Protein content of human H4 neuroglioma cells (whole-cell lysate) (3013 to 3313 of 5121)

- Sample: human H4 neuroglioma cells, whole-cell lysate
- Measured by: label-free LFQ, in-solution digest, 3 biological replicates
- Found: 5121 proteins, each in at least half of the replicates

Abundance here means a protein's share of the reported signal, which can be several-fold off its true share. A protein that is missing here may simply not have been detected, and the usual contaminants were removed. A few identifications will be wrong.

gene,accession,name,abundance (ppm),detected in
STX16,O14662,Syntaxin-16,16,3/3
HTRA2,O43464,"Serine protease HTRA2, mitochondrial",16,3/3
ANPEP,P15144,Aminopeptidase N,16,3/3
NUDT1,P36639,Oxidized purine nucleoside triphosphate hydrolase,16,3/3
ITPRID2,P28290,Protein ITPRID2,16,2/3
UTP6,Q9NYH9,U3 small nucleolar RNA-associated protein 6 homolog,16,3/3
SLC25A4,P12235,ADP/ATP translocase 1,16,3/3
ATG7,O95352,Ubiquitin-like modifier-activating enzyme ATG7,16,2/3
PTPN2,P17706,Tyrosine-protein phosphatase non-receptor type 2,16,3/3
TAX1BP1,Q86VP1,Tax1-binding protein 1,16,2/3
PSME4,Q14997,Proteasome activator complex subunit 4,16,3/3
PARP10,Q53GL7,Protein mono-ADP-ribosyltransferase PARP10,16,3/3
SNX4,O95219,Sorting nexin-4,16,2/3
ASMTL,O95671,Probable bifunctional dTTP/UTP pyrophosphatase/methyltransferase protein,16,3/3
RPS4Y1,P22090,"Small ribosomal subunit protein eS4, Y isoform 1",16,2/3
EPB41,P11171,Protein 4.1,16,3/3
CTSL,P07711,Procathepsin L,16,2/3
SNAPIN,O95295,SNARE-associated protein Snapin,16,3/3
FRG1,Q14331,Protein FRG1,16,3/3
VPS11,Q9H270,Vacuolar protein sorting-associated protein 11 homolog,16,2/3
SWAP70,Q9UH65,Switch-associated protein 70,16,2/3
CBX1,P83916,Chromobox protein homolog 1,15,2/3
MRPL20,Q9BYC9,Large ribosomal subunit protein bL20m,15,2/3
GLB1L2,Q8IW92,Beta-galactosidase-1-like protein 2,15,3/3
PLAU,P00749,Urokinase-type plasminogen activator,15,2/3
GOLM2,Q6P4E1,Protein GOLM2,15,3/3
TFCP2,Q12800,Alpha-globin transcription factor CP2,15,3/3
ERCC6L,Q2NKX8,DNA excision repair protein ERCC-6-like,15,2/3
MORF4L2,Q15014,Mortality factor 4-like protein 2,15,3/3
MYLK,Q15746,"Myosin light chain kinase, smooth muscle",15,3/3
TRMT61A,Q96FX7,tRNA (adenine(58)-N(1))-methyltransferase catalytic subunit TRMT61A,15,3/3
YTHDF3,Q7Z739,YTH domain-containing family protein 3,15,3/3
NEMF,O60524,Ribosome quality control complex subunit NEMF,15,3/3
SPG21,Q9NZD8,Maspardin,15,3/3
NUBP1,P53384,Cytosolic Fe-S cluster assembly factor NUBP1,15,3/3
PHF5A,Q7RTV0,PHD finger-like domain-containing protein 5A,15,3/3
CHMP7,Q8WUX9,Charged multivesicular body protein 7,15,3/3
UCK2,Q9BZX2,Uridine-cytidine kinase 2,15,3/3
SF3B4,Q15427,Splicing factor 3B subunit 4,15,2/3
TMSB15B/TMSB15A,P0CG35,Thymosin beta-15B,15,2/3
METTL3,Q86U44,N(6)-adenosine-methyltransferase catalytic subunit METTL3,15,3/3
PIP4K2C,Q8TBX8,Phosphatidylinositol 5-phosphate 4-kinase type-2 gamma,15,3/3
AURKB,Q96GD4,Aurora kinase B,15,3/3
NHERF2,Q15599,Na(+)/H(+) exchange regulatory cofactor NHE-RF2,15,3/3
SMN1,Q16637,Survival motor neuron protein,15,3/3
POFUT2,Q9Y2G5,GDP-fucose protein O-fucosyltransferase 2,15,3/3
RDH13,Q8NBN7,Retinol dehydrogenase 13,15,3/3
GAGE12F/GAGE2E/GAGE12I/…,P0CL80,G antigen 12F,15,3/3
THOC1,Q96FV9,THO complex subunit 1,15,3/3
ANKLE2,Q86XL3,Ankyrin repeat and LEM domain-containing protein 2,15,3/3
FPGS,Q05932,"Folylpolyglutamate synthase, mitochondrial",15,2/3
PRIM2,P49643,DNA primase large subunit,15,2/3
HAX1,O00165,HCLS1-associated protein X-1,15,3/3
RRAGC/RRAGD,Q9HB90,Ras-related GTP-binding protein C,15,3/3
DNAJC19,Q96DA6,Mitochondrial import inner membrane translocase subunit TIM14,15,3/3
RRP15,Q9Y3B9,RRP15-like protein,15,3/3
PLAUR,Q03405,Urokinase plasminogen activator surface receptor,15,2/3
KIF13B,Q9NQT8,Kinesin-like protein KIF13B,15,3/3
LMF2,Q9BU23,Lipase maturation factor 2,15,2/3
UTP3,Q9NQZ2,Something about silencing protein 10,15,3/3
UTP4,Q969X6,U3 small nucleolar RNA-associated protein 4 homolog,15,2/3
ACP2,P11117,Lysosomal acid phosphatase,15,3/3
CNBP,P62633,CCHC-type zinc finger nucleic acid binding protein,15,3/3
FLAD1,Q8NFF5,FAD synthase,15,3/3
POLA2,Q14181,DNA polymerase alpha subunit B,15,2/3
FNTA,P49354,Protein farnesyltransferase/geranylgeranyltransferase type-1 subunit alpha,15,3/3
RER1,O15258,Protein RER1,15,2/3
NT5DC1,Q5TFE4,5'-nucleotidase domain-containing protein 1,15,3/3
HIP1R,O75146,Huntingtin-interacting protein 1-related protein,15,3/3
TFIP11,Q9UBB9,Tuftelin-interacting protein 11,15,3/3
PPP2R5E,Q16537,Serine/threonine-protein phosphatase 2A 56 kDa regulatory subunit epsilon isoform,15,3/3
PDF,Q9HBH1,"Peptide deformylase, mitochondrial",15,3/3
RRAGA,Q7L523,Ras-related GTP-binding protein A,15,3/3
BTAF1,O14981,TATA-binding protein-associated factor 172,15,3/3
POLR2I,P36954,DNA-directed RNA polymerase II subunit RPB9,15,3/3
POLR1G,O15446,DNA-directed RNA polymerase I subunit RPA34,15,3/3
RBM34,P42696,RNA-binding protein 34,15,3/3
ARMC10,Q8N2F6,Armadillo repeat-containing protein 10,15,3/3
ESF1,Q9H501,ESF1 homolog,15,2/3
OCRL,Q01968,Inositol polyphosphate 5-phosphatase OCRL,15,3/3
NELFCD,Q8IXH7,Negative elongation factor C/D,15,2/3
ELP3,Q9H9T3,Elongator complex protein 3,15,3/3
MRPS31,Q92665,Small ribosomal subunit protein mS31,15,3/3
STIM2,Q9P246,Stromal interaction molecule 2,15,2/3
COL4A1,P02462,Collagen alpha-1(IV) chain,15,2/3
PLSCR1,O15162,Phospholipid scramblase 1,15,3/3
PLCG1,P19174,"1-phosphatidylinositol 4,5-bisphosphate phosphodiesterase gamma-1",15,3/3
CPNE2,Q96FN4,Copine-2,15,3/3
NSA2,O95478,Ribosome biogenesis protein NSA2 homolog,15,3/3
TXNDC15,Q96J42,Thioredoxin domain-containing protein 15,15,2/3
XPC,Q01831,DNA repair protein complementing XP-C cells,15,3/3
MORF4L1,Q9UBU8,Mortality factor 4-like protein 1,15,3/3
GTF3C1,Q12789,General transcription factor 3C polypeptide 1,15,3/3
ALMS1,Q8TCU4,Centrosome-associated protein ALMS1,15,2/3
CCS,O14618,Copper chaperone for superoxide dismutase,15,3/3
MARCHF5,Q9NX47,E3 ubiquitin-protein ligase MARCHF5,15,3/3
ABHD14B,Q96IU4,Putative protein-lysine deacylase ABHD14B,15,3/3
BRK1,Q8WUW1,Protein BRICK1,15,2/3
PTGS2,P35354,Prostaglandin G/H synthase 2,15,3/3
KPNA1,P52294,Importin subunit alpha-5,15,3/3
ATP6V0A2,Q9Y487,V-type proton ATPase 116 kDa subunit a 2,15,2/3
MLLT11,Q13015,Protein AF1q,15,3/3
LIMD1,Q9UGP4,LIM domain-containing protein 1,15,3/3
SYNE2,Q8WXH0,Nesprin-2,15,2/3
PRPF38A,Q8NAV1,Pre-mRNA-splicing factor 38A,15,2/3
MED4,Q9NPJ6,Mediator of RNA polymerase II transcription subunit 4,15,3/3
GRAMD1A,Q96CP6,Protein Aster-A,15,3/3
TSEN34,Q9BSV6,tRNA-splicing endonuclease subunit Sen34,15,2/3
TACC3,Q9Y6A5,Transforming acidic coiled-coil-containing protein 3,15,3/3
PELO,Q9BRX2,Protein pelota homolog,15,3/3
TMEM132A,Q24JP5,Transmembrane protein 132A,14,3/3
FAM162A,Q96A26,Protein FAM162A,14,2/3
RBBP5,Q15291,Retinoblastoma-binding protein 5,14,3/3
TFB2M,Q9H5Q4,"Dimethyladenosine transferase 2, mitochondrial",14,3/3
PHLDB2,Q86SQ0,Pleckstrin homology-like domain family B member 2,14,3/3
HDHD3,Q9BSH5,Haloacid dehalogenase-like hydrolase domain-containing protein 3,14,3/3
CTSC,P53634,Dipeptidyl peptidase 1,14,3/3
PHF3,Q92576,PHD finger protein 3,14,3/3
NUDCD2,Q8WVJ2,NudC domain-containing protein 2,14,3/3
CCDC43,Q96MW1,Coiled-coil domain-containing protein 43,14,3/3
SH3BP1/BARGIN,Q9Y3L3,SH3 domain-binding protein 1,14,3/3
ITPRIP,Q8IWB1,"Inositol 1,4,5-trisphosphate receptor-interacting protein",14,3/3
HSBP1,O75506,Heat shock factor-binding protein 1,14,2/3
RHOT2,Q8IXI1,Mitochondrial Rho GTPase 2,14,3/3
CHMP3,Q9Y3E7,Charged multivesicular body protein 3,14,3/3
NTMT1,Q9BV86,N-terminal Xaa-Pro-Lys N-methyltransferase 1,14,3/3
GIT2,Q14161,ARF GTPase-activating protein GIT2,14,2/3
DHFR,P00374,Dihydrofolate reductase,14,3/3
DCXR,Q7Z4W1,L-xylulose reductase,14,3/3
OSTF1,Q92882,Osteoclast-stimulating factor 1,14,3/3
CCZ1/CCZ1B,P86791,Vacuolar fusion protein CCZ1 homolog,14,3/3
CD82,P27701,CD82 antigen,14,2/3
MRPS26,Q9BYN8,Small ribosomal subunit protein mS26,14,3/3
GTPBP10,A4D1E9,GTP-binding protein 10,14,3/3
IFT25,Q9Y547,Intraflagellar transport protein 25 homolog,14,2/3
GCC2,Q8IWJ2,GRIP and coiled-coil domain-containing protein 2,14,3/3
SLC38A10,Q9HBR0,Solute carrier family 38 member 10,14,3/3
PIGT,Q969N2,GPI-anchor transamidase component PIGT,14,3/3
CDK2,P24941,Cyclin-dependent kinase 2,14,3/3
ODR4,Q5SWX8,Protein odr-4 homolog,14,2/3
COG7,P83436,Conserved oligomeric Golgi complex subunit 7,14,3/3
HEXIM1,O94992,Protein HEXIM1,14,3/3
SLFN11,Q7Z7L1,Schlafen family member 11,14,3/3
CHRAC1,Q9NRG0,Chromatin accessibility complex protein 1,14,3/3
NUDT9,Q9BW91,"ADP-ribose pyrophosphatase, mitochondrial",14,3/3
PTPN13,Q12923,Tyrosine-protein phosphatase non-receptor type 13,14,3/3
IL13RA2,Q14627,Interleukin-13 receptor subunit alpha-2,14,2/3
TIMM17A,Q99595,Mitochondrial import inner membrane translocase subunit Tim17-A,14,2/3
MRPL58,Q14197,Large ribosomal subunit protein mL62,14,2/3
FAM98A,Q8NCA5,Protein FAM98A,14,2/3
SHOC2,Q9UQ13,Leucine-rich repeat protein SHOC-2,14,3/3
MPG,P29372,DNA-3-methyladenine glycosylase,14,3/3
REPS1,Q96D71,RalBP1-associated Eps domain-containing protein 1,14,3/3
STX8,Q9UNK0,Syntaxin-8,14,3/3
INPPL1,O15357,"Phosphatidylinositol 3,4,5-trisphosphate 5-phosphatase 2",14,3/3
CNPY4,Q8N129,Protein canopy homolog 4,14,2/3
NOP10,Q9NPE3,H/ACA ribonucleoprotein complex subunit 3,14,3/3
MRPL27,Q9P0M9,Large ribosomal subunit protein bL27m,14,2/3
JAK1,P23458,Tyrosine-protein kinase JAK1,14,2/3
WDR6,Q9NNW5,tRNA (34-2'-O)-methyltransferase regulator WDR6,14,2/3
MIA2,Q96PC5,Melanoma inhibitory activity protein 2,14,2/3
NCDN,Q9UBB6,Neurochondrin,14,3/3
PLIN2,Q99541,Perilipin-2,14,3/3
SPTLC2,O15270,Serine palmitoyltransferase 2,14,3/3
PEX3,P56589,Peroxisomal biogenesis factor 3,14,2/3
WASH3P/WASH2P/WASHC1,C4AMC7,Putative WAS protein family homolog 3,14,3/3
ATP6V1F,Q16864,V-type proton ATPase subunit F,14,3/3
SIRT1,Q96EB6,NAD-dependent protein deacetylase sirtuin-1,14,3/3
CNNM3,Q8NE01,Metal transporter CNNM3,14,3/3
MRPL57,Q9BQC6,Large ribosomal subunit protein mL63,14,2/3
ITSN1,Q15811,Intersectin-1,14,2/3
APOBEC3C,Q9NRW3,DNA dC->dU-editing enzyme APOBEC-3C,14,2/3
POLR2J/POLR2J3/POLR2J2,P52435,DNA-directed RNA polymerase II subunit RPB11-a,14,2/3
COL18A1,P39060,Collagen alpha-1(XVIII) chain,14,3/3
DPH2,Q9BQC3,2-(3-amino-3-carboxypropyl)histidine synthase subunit 2,14,2/3
TOE1,Q96GM8,Target of EGR1 protein 1,14,2/3
FDFT1,P37268,Squalene synthase,14,2/3
CAB39,Q9Y376,Calcium-binding protein 39,14,2/3
ERAL1,O75616,"GTPase Era, mitochondrial",14,3/3
APIP,Q96GX9,Methylthioribulose-1-phosphate dehydratase,14,3/3
MRPS18B,Q9Y676,Small ribosomal subunit protein mS40,14,2/3
NAV1,Q8NEY1,Neuron navigator 1,14,3/3
HMG20A,Q9NP66,High mobility group protein 20A,14,2/3
PIP4K2A,P48426,Phosphatidylinositol 5-phosphate 4-kinase type-2 alpha,14,3/3
CENPV,Q7Z7K6,Centromere protein V,14,3/3
RTN1,Q16799,Reticulon-1,13,3/3
SCAMP4,Q969E2,Secretory carrier-associated membrane protein 4,13,3/3
DESI1,Q6ICB0,Desumoylating isopeptidase 1,13,2/3
POLR2D,O15514,DNA-directed RNA polymerase II subunit RPB4,13,2/3
AFG2B,Q9BVQ7,ATPase family gene 2 protein homolog B,13,3/3
TLR3,O15455,Toll-like receptor 3,13,3/3
STRN3,Q13033,Striatin-3,13,3/3
HAUS6,Q7Z4H7,HAUS augmin-like complex subunit 6,13,3/3
EHMT2,Q96KQ7,Histone-lysine N-methyltransferase EHMT2,13,3/3
MOB1B/MOB1A,Q7L9L4,MOB kinase activator 1B,13,3/3
PNKP,Q96T60,Bifunctional polynucleotide phosphatase/kinase,13,3/3
ANKHD1,Q8IWZ3,Ankyrin repeat and KH domain-containing protein 1,13,3/3
RIPK4,P57078,Receptor-interacting serine/threonine-protein kinase 4,13,2/3
UFSP2,Q9NUQ7,Ufm1-specific protease 2,13,3/3
CDK9,P50750,Cyclin-dependent kinase 9,13,3/3
ARHGAP5,Q13017,Rho GTPase-activating protein 5,13,3/3
LONP2,Q86WA8,"Lon protease homolog 2, peroxisomal",13,3/3
RAB27B,O00194,Ras-related protein Rab-27B,13,3/3
MCRIP1,C9JLW8,Mapk-regulated corepressor-interacting protein 1,13,3/3
SH3GLB2,Q9NR46,Endophilin-B2,13,3/3
CDK2AP1,O14519,Cyclin-dependent kinase 2-associated protein 1,13,2/3
SIGMAR1,Q99720,Sigma non-opioid intracellular receptor 1,13,3/3
ARID2,Q68CP9,AT-rich interactive domain-containing protein 2,13,3/3
COMMD1,Q8N668,COMM domain-containing protein 1,13,3/3
CLPP,Q16740,"ATP-dependent Clp protease proteolytic subunit, mitochondrial",13,3/3
LNPK,Q9C0E8,Endoplasmic reticulum junction formation protein lunapark,13,3/3
BABAM2,Q9NXR7,BRISC and BRCA1-A complex member 2,13,3/3
OXCT1,P55809,"Succinyl-CoA:3-ketoacid coenzyme A transferase 1, mitochondrial",13,3/3
DLGAP5,Q15398,Disks large-associated protein 5,13,2/3
GLA,P06280,Alpha-galactosidase A,13,3/3
DDX49,Q9Y6V7,Probable ATP-dependent RNA helicase DDX49,13,3/3
KLC4,Q9NSK0,Kinesin light chain 4,13,3/3
WIZ,O95785,Protein Wiz,13,2/3
PPIC,P45877,Peptidyl-prolyl cis-trans isomerase C,13,2/3
GATAD2A,Q86YP4,Transcriptional repressor p66-alpha,13,3/3
MAGEC2,Q9UBF1,Melanoma-associated antigen C2,13,2/3
DNAJB12,Q9NXW2,DnaJ homolog subfamily B member 12,13,3/3
MRPL22,Q9NWU5,Large ribosomal subunit protein uL22m,13,3/3
AKAP8L,Q9ULX6,A-kinase anchor protein 8-like,13,3/3
MAP7D3,Q8IWC1,MAP7 domain-containing protein 3,13,3/3
ANKMY2,Q8IV38,Ankyrin repeat and MYND domain-containing protein 2,13,3/3
VPS33A,Q96AX1,Vacuolar protein sorting-associated protein 33A,13,3/3
ARHGEF40,Q8TER5,Rho guanine nucleotide exchange factor 40,13,2/3
TUBB1,Q9H4B7,Tubulin beta-1 chain,13,2/3
HSDL1,Q3SXM5,Inactive hydroxysteroid dehydrogenase-like protein 1,13,3/3
NLE1,Q9NVX2,Notchless protein homolog 1,13,3/3
RPP25L,Q8N5L8,Ribonuclease P protein subunit p25-like protein,13,2/3
TASOR2,Q5VWN6,Protein TASOR 2,13,2/3
PHC3,Q8NDX5,Polyhomeotic-like protein 3,13,3/3
LPGAT1,Q92604,Acyl-CoA:lysophosphatidylglycerol acyltransferase 1,13,2/3
AMDHD2,Q9Y303,N-acetylglucosamine-6-phosphate deacetylase,13,3/3
PIK3R4,Q99570,Phosphoinositide 3-kinase regulatory subunit 4,13,3/3
VPS50,Q96JG6,Syndetin,13,3/3
MON2,Q7Z3U7,Protein MON2 homolog,13,2/3
STRN4,Q9NRL3,Striatin-4,13,3/3
STAM,Q92783,Signal transducing adapter molecule 1,13,3/3
FAM234A,Q9H0X4,Protein FAM234A,13,3/3
CDK13,Q14004,Cyclin-dependent kinase 13,13,3/3
ARFGEF1,Q9Y6D6,Brefeldin A-inhibited guanine nucleotide-exchange protein 1,13,3/3
WARS2,Q9UGM6,"Tryptophan--tRNA ligase, mitochondrial",13,2/3
PAXBP1,Q9Y5B6,PAX3- and PAX7-binding protein 1,13,2/3
ZDHHC13,Q8IUH4,Palmitoyltransferase ZDHHC13,13,3/3
HEBP2,Q9Y5Z4,Heme-binding protein 2,13,2/3
COG6,Q9Y2V7,Conserved oligomeric Golgi complex subunit 6,13,3/3
EXOSC6,Q5RKV6,Exosome complex component MTR3,13,2/3
NDUFAF2,Q8N183,NADH dehydrogenase [ubiquinone] 1 alpha subcomplex assembly factor 2,13,3/3
MGAT4B,Q9UQ53,"Alpha-1,3-mannosyl-glycoprotein 4-beta-N-acetylglucosaminyltransferase B",13,3/3
AK6,Q9Y3D8,Adenylate kinase isoenzyme 6,13,3/3
TMF1,P82094,TATA element modulatory factor,13,2/3
HEATR6,Q6AI08,HEAT repeat-containing protein 6,13,2/3
MAP2K3,P46734,Dual specificity mitogen-activated protein kinase kinase 3,13,3/3
HEMK2,Q9Y5N5,Methyltransferase HEMK2,13,3/3
KCMF1,Q9P0J7,E3 ubiquitin-protein ligase KCMF1,13,2/3
NEK7,Q8TDX7,Serine/threonine-protein kinase Nek7,13,3/3
SLC29A1,Q99808,Equilibrative nucleoside transporter 1,13,2/3
ATG16L1,Q676U5,Autophagy-related protein 16-1,13,2/3
DHX57,Q6P158,Putative ATP-dependent RNA helicase DHX57,13,3/3
MAP3K20,Q9NYL2,Mitogen-activated protein kinase kinase kinase 20,13,3/3
PANK4,Q9NVE7,4'-phosphopantetheine phosphatase,13,3/3
CASP2,P42575,Caspase-2,13,2/3
MDC1,Q14676,Mediator of DNA damage checkpoint protein 1,13,3/3
TFB1M,Q8WVM0,"Dimethyladenosine transferase 1, mitochondrial",13,2/3
CCT6B,Q92526,T-complex protein 1 subunit zeta-2,13,2/3
ABHD16A,O95870,Phosphatidylserine lipase ABHD16A,13,2/3
HHIPL2,Q6UWX4,HHIP-like protein 2,13,2/3
MSI2,Q96DH6,RNA-binding protein Musashi homolog 2,13,2/3
METTL1,Q9UBP6,tRNA (guanine-N(7)-)-methyltransferase,13,3/3
HYAL2,Q12891,Hyaluronidase-2,12,2/3
ACADM,P11310,"Medium-chain specific acyl-CoA dehydrogenase, mitochondrial",12,3/3
LSM7,Q9UK45,U6 snRNA-associated Sm-like protein LSm7,12,3/3
PEX14,O75381,Peroxisomal membrane protein PEX14,12,3/3
RCL1,Q9Y2P8,RNA 3'-terminal phosphate cyclase-like protein,12,3/3
UQCC2,Q9BRT2,Ubiquinol-cytochrome c reductase complex assembly factor 2,12,2/3
NENF,Q9UMX5,Neudesin,12,3/3
MAP4K4,O95819,Mitogen-activated protein kinase kinase kinase kinase 4,12,3/3
SAMD9L,Q8IVG5,Sterile alpha motif domain-containing protein 9-like,12,3/3
COL3A1,P02461,Collagen alpha-1(III) chain,12,2/3
IL6ST,P40189,Interleukin-6 receptor subunit beta,12,3/3
SNX9,Q9Y5X1,Sorting nexin-9,12,3/3
JUP,P14923,Junction plakoglobin,12,3/3
CSTF2,P33240,Cleavage stimulation factor subunit 2,12,3/3
GSTM4,Q03013,Glutathione S-transferase Mu 4,12,2/3
SMNDC1,O75940,Survival of motor neuron-related-splicing factor 30,12,3/3
ERMP1,Q7Z2K6,Endoplasmic reticulum metallopeptidase 1,12,3/3
GON7,Q9BXV9,EKC/KEOPS complex subunit GON7,12,3/3
MIPEP,Q99797,Mitochondrial intermediate peptidase,12,3/3
NRP2,O60462,Neuropilin-2,12,2/3
SHTN1,A0MZ66,Shootin-1,12,3/3
PALM,O75781,Paralemmin-1,12,3/3
COA4,Q9NYJ1,"Cytochrome c oxidase assembly factor 4 homolog, mitochondrial",12,3/3
ARHGEF10,O15013,Rho guanine nucleotide exchange factor 10,12,3/3
IER3IP1,Q9Y5U9,Immediate early response 3-interacting protein 1,12,2/3
RANBP9,Q96S59,Ran-binding protein 9,12,3/3
NUDT19,A8MXV4,Acyl-coenzyme A diphosphatase NUDT19,12,3/3
SMARCAD1,Q9H4L7,SWI/SNF-related matrix-associated actin-dependent regulator of chromatin subfamily A containing DEAD/H box 1,12,3/3
STK11IP,Q8N1F8,Serine/threonine-protein kinase 11-interacting protein,12,3/3